== Mccc2 Methylcrotonoyl-CoA carboxylase beta chain, mitochondrial in Cricetulus griseus [G3HIT4] ==

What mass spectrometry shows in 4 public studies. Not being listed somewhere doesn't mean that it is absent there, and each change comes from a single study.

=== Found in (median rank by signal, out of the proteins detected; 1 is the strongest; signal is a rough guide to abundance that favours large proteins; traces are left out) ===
- CHO-K1GS cells  rank 1100 of 4700 (1 study)
- CHO cells  rank 570 of 1100 (1 study)
- CHO-K1 cells  rank 1300 of 4400 (3 studies, 1200 to 2900)